== Staphylococcus aureus UPF0033 domain-containing protein (SAUSA300_1997) ==

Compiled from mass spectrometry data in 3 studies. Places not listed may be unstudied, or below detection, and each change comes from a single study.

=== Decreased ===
6 µM L15 (5 h) vs DMSO — Staphylococcus aureus USA300 Lac (JE2) cells — quantified only in DMSO (n=4)
6 h vs 3 h of growth — cells of Staphylococcus aureus USA300 LAC grown in TSB — 2× (n=4)
16 h vs 3 h of growth — cells of Staphylococcus aureus USA300 LAC grown in TSB — 4.3× (n=4)
growth in milk vs growth on BHI — Staphylococcus aureus JE2 (MRSA) cultures grown on agar — 17× (n=5)